## Tab2, TGF-beta-activated kinase 1 and MAP3K7-binding protein 2, Mus musculus

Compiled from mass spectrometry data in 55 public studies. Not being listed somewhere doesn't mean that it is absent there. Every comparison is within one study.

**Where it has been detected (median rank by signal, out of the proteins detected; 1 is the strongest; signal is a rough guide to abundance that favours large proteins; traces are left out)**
• pelvis: #1300 of 6100 (1 study)
• primary myoblasts: #1400 of 6000 (1 study)
• forearm bone: #1500 of 6400 (1 study)
• blood progenitor cells: #2100 of 8300 (1 study)
• induced regulatory T cells: #2300 of 3800 (1 study)
• cardiac outflow tract: #3100 of 6200 (1 study)
• Hepa 1-6 cells: #3500 of 7800 (1 study)
• glomerulus: #3300 of 6300 (1 study)
• spleen: #3700 of 7500 (3 studies, 770 to 5800)
• mast cells: #3600 of 6600 (1 study)
• bone marrow-derived macrophages: #4100 of 7800 (3 studies, 750 to 4800)
• MutuDC cells: #3800 of 6400 (1 study)
• Ba/F3 cells: #3300 of 4900 (1 study)
• γδT17 cells: #3800 of 6100 (1 study)
• embryonic fibroblasts: #4400 of 8000 (6 studies, 3700 to 5300)
• podocytes: #4300 of 7400 (1 study)
• CD8+ T cells: #4600 of 7700 (5 studies, 4100 to 5400)
• Th2 cells: #4400 of 7100 (1 study)
• muscle stem cells: #4400 of 6900 (1 study)
• E0771 cells: #4100 of 6000 (1 study)
• RAW264.7 cells: #4200 of 6200 (1 study)
• pancreatic islets: #5100 of 8500 (2 studies, 4200 to 5900)
• pluripotent stem cells: #4600 of 7000 (1 study)
• posterior presomitic mesoderm: #4800 of 7400 (1 study)
• cytotoxic T cells: #4500 of 6600 (1 study)
• B cells: #4700 of 6800 (2 studies, 4100 to 5200)
• spinal cord macrophages: #5200 of 8400 (1 study)
• anterior presomitic mesoderm: #5000 of 7500 (1 study)
• somites: #5100 of 7500 (1 study)
• cortical neurons: #5500 of 8600 (1 study)
• glomeruli: #6100 of 9700 (1 study)

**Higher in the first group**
• Dot1l knockout vs wild type [mouse CD8 T cells activated and expanded in culture for 8 days]: 1.6× (n=4)
• Ube2h conditional knockout (Vav1-Cre) vs wild type [sorted blood reticulocytes of mice]: 2× (n=3)
• Maea conditional knockout (Vav1-Cre) vs wild type [sorted blood reticulocytes of mice]: 2.2× (n=2)
• 4 weeks vs 1 week of age [spleen of C57BL/6J mice]: 4.5× (n=10)
• 8 weeks vs 4 weeks of age [spleen of C57BL/6J mice]: 2× (n=10)

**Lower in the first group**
• activated vs naive [primary B cells from mouse lymph nodes]: 9.1× (n=3)
• anti-IgM (40 h) vs naive [B cells purified from lymph nodes of adult C57BL/6 mice]: 4.8× (n=3)
• anti-IgM + anti-CD40 + IL-4 (40 h) vs naive [B cells purified from lymph nodes of adult C57BL/6 mice]: 2.4× (n=3)
• anti-IgM + IL-4 (40 h) vs naive [B cells purified from lymph nodes of adult C57BL/6 mice]: 1.8× (n=3)
• quizartinib (24 h) vs untreated [mouse Ba/F3 cells expressing FLT3-ITD with the insertion in the juxtamembrane domain]: 1.5× (n=4)
• quizartinib (24 h) vs untreated [mouse Ba/F3 cells expressing FLT3-ITD with the insertion in the tyrosine kinase domain]: 1.9× (n=4)
• CYLD-deficient vs wild-type, day 4 of reprogramming [mouse embryonic fibroblasts and early iPSC colonies during reprogramming with Yamanaka factors]: 1.6× (n=3)
• day 3 vs day 0 of reprogramming, wild-type [mouse embryonic fibroblasts and early iPSC colonies during reprogramming with Yamanaka factors]: 2× (n=3)
• 6-AN/Cys@ZIF-8 (24 h) vs untreated [mouse Hepa1-6 hepatoma cells]: 1.6× (n=4)
• Slc6a6 (TauT) knockout vs wild type [Lin-negative leukemia stem cells sorted from spleens of leukemic mice]: 2× (n=5)
• osmotic stress (sucrose 450 mosm/L, 24 h) vs control medium, both mock transfected [mouse embryonic fibroblast (MEF) cells]: quantified only in mock control (n=5)
• osmotic stress (sucrose 450 mosm/L, 24 h) vs control medium, both Bpgm knockdown [mouse embryonic fibroblast (MEF) cells]: quantified only in siBPGM control (n=5)
• 24 h 2D culture of primary hepatocytes vs whole liver [primary hepatocytes isolated from liver of adult male C57BL/6NTac mice and 2D-cultured vs liver of adult male C57BL/6NTac mice]: 4.8× (n=8)
• IFN-γ activation vs resting [phagosomes isolated from RAW264.7 mouse macrophages]: 1.9× (n=3)
• LPS vs untreated, in ROSA control knockout cells [RAW264.7-Dox-Cas9 mouse macrophage cells with Cas9 induced by doxycycline]: 2.5× (n=3)

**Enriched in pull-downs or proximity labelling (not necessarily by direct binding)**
• FLNc d18-21 pull-down vs FLNc d1-3 pull-down [pull-downs with recombinant human FLNc domains from lysates of differentiated mouse C2 myotubes]: quantified only in FLNc d18-21 bait (n=5)
• β17-mCherry pull-down vs mCherry alone [anti-mCherry immunoprecipitates from lentivirally transduced primary cortical neurons of mouse embryos cultured in vitro]: quantified only in β17 bait (n=4)
• APEX2-CDK3 proximity labeling vs control AAV [biotin-phenol proximity-labeled streptavidin pull-downs from AAV-infected primary mouse cortical neurons]: quantified only in APEX2-CDK3 (n=3)

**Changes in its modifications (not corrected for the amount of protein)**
• S450 phosphorylation (Q99K90): JAK2 V617F vs wild-type JAK2, both untreated [mouse Ba/F3 pro-B cells expressing JAK2]: 1.9× higher (n=4)
• S450 phosphorylation (Q99K90): EPO vs untreated, wild-type JAK2 [mouse Ba/F3 pro-B cells expressing JAK2]: 1.8× higher (n=4)
• S450 phosphorylation (Q99K90): ruxolitinib and EPO vs EPO alone, wild-type JAK2 [mouse Ba/F3 pro-B cells expressing JAK2]: 2× lower (n=4)
• S524 phosphorylation (Q99K90): compound 258 (2 h) vs vehicle (2 h) [muscle bundles of mice]: 4.5× higher (n=5)